# Arrestin C-terminal-like domain-containing protein (5570228) in Aedes aegypti

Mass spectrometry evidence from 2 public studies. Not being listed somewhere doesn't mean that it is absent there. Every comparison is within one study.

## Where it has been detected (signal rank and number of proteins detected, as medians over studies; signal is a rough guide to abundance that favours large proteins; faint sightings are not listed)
adult female	#290 of 450 (1 study)
larva	#480 of 860 (1 study)
midgut	#1300 of 2900 (1 study)